Mus musculus Mppe1, Metallophosphoesterase 1

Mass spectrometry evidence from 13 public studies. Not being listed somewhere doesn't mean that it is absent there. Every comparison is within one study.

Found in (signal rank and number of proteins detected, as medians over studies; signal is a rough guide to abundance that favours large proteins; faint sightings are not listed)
lung neutrophils | no. 2400 of 4200 (1 study)
bone marrow neutrophils | no. 2600 of 4100 (2 studies, 2500 to 2600)
IMG microglial cells | no. 4200 of 8300 (1 study)
CD8 T cells | no. 4200 of 6900 (3 studies, 3800 to 4600)
T cells | no. 4900 of 7400 (1 study)

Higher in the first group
CDAHFD vs regular chow, in liver of mice: 1.7x (n=6)
cligosiban vs vehicle gel, both with imiquimod, in back skin of adult mice: 2.7x (n=6)
anti-IL-17RA antibody vs vehicle gel, both with imiquimod, in back skin of adult mice: 2.9x (n=6)
4 weeks vs 1 week of age, in spleen of C57BL/6J mice: 1.8x (n=10)

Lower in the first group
activated vs naive, in primary B cells from mouse lymph nodes: quantified only in Naive (n=3)
LPS and IL-4 (24 h) vs naive, in CD19+ B cells sorted from lymph nodes of adult C57BL/6 mice: 1.8x (n=3)
anti-CD40 (40 h) vs naive, in B cells purified from lymph nodes of adult C57BL/6 mice: quantified only in naive (n=3)
anti-IgM (40 h) vs naive, in B cells purified from lymph nodes of adult C57BL/6 mice: quantified only in naive (n=3)
anti-IgM + anti-CD40 (40 h) vs naive, in B cells purified from lymph nodes of adult C57BL/6 mice: quantified only in naive (n=3)
anti-IgM + anti-CD40 + IL-4 (40 h) vs naive, in B cells purified from lymph nodes of adult C57BL/6 mice: quantified only in naive (n=3)
CD3/CD28 stimulation for 48 h vs not stimulated, Foxk1 knockout, in CD8+ T cells from wild-type mice: 3x (n=4)
Tmed6 knockdown vs control, in mouse MIN6 pancreatic beta-cells: 2x (n=4)
imiquimod with vehicle gel vs vehicle gel only, in back skin of adult mice: 3.9x (n=6)